PP_2853 Transporter in Pseudomonas putida

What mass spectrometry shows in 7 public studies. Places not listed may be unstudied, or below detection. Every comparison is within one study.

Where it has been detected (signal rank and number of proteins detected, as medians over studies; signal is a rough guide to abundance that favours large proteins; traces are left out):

* cultured cells  #1500 of 2600 (5 studies, 730 to 1600)

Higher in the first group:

* engineered Pseudomonas putida KT2440 strain 2162 cells | fleQ deletion vs parent strain | 2× (n=4)

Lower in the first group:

* engineered Pseudomonas putida KT2440 strain 2162 cells | gacA deletion vs parent strain | quantified only in parent 2162 (n=4)
* genome-reduced Pseudomonas putida KT2440 SEM1.4 cells grown on acetate minimal medium | acetate-evolved clone vs parental strain, both grown in 100 mM acetate | quantified only in Parental (n=4)
* genome-reduced Pseudomonas putida KT2440 SEM1.4 cells grown on acetate minimal medium | gacA E197K and fabB L77P double mutant vs parental strain, both grown in 100 mM acetate | quantified only in Parental (n=4)

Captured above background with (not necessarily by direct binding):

* Pseudomonas putida KT2440 cells labeled in situ and enriched on streptavidin | PQQ6 probe vs native PQQ | 7.8× (n=4)
* Pseudomonas putida KT2440 cells labeled in situ and enriched on streptavidin | PQQ2 probe vs native PQQ | 8.1× (n=4)
* Pseudomonas putida KT2440 cells labeled in situ and enriched on streptavidin | PQQ4 probe vs native PQQ | 4.3× (n=4)